MTOR-associated protein MEAK7 (Meak7) in Rattus norvegicus

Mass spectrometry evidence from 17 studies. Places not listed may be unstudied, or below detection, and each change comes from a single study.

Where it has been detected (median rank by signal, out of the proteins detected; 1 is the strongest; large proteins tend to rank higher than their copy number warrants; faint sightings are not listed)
- spinal cord: #2300 of 6700 (2 studies, 1500 to 3200)
- kidney: #2500 of 7600 (2 studies, 2400 to 2500)
- liver: #2600 of 5600 (2 studies, 1500 to 3800)
- kidney tubules: #2900 of 5900 (1 study)
- hippocampus: #3600 of 8000 (3 studies, 3200 to 3800)
- PC12 cells: #2600 of 3900 (1 study)
- neurointermediate lobe of pituitary: #3900 of 7400 (2 studies, 3000 to 4800)
- INS-1E cells: #4600 of 10000 (1 study)
- glomerulus: #3600 of 6200 (1 study)
- trigeminal ganglion: #3200 of 4800 (1 study)
- cultured neuronal cells: #3900 of 6300 (1 study)
- frontal cortex: #4600 of 6700 (1 study)

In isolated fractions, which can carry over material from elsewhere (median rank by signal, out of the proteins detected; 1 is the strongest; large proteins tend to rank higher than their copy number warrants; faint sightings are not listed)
- brain, synaptic vesicles: #930 of 3200 (1 study)
- INS-1E cells, nucleus: #2300 of 9300 (1 study)

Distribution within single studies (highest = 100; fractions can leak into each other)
- fractions of INS-1E cells: nucleus 100, whole 29, membranes 20, cytoplasm 7

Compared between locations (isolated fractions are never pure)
- Rattus norvegicus INS-1E cells | cytoplasm vs total lysate | 5.3× lower (n=3)
- Rattus norvegicus INS-1E cells | membrane fraction vs total lysate | 1.7× lower (n=3)
- Rattus norvegicus INS-1E cells | nucleus vs total lysate | 3.1× higher (n=3)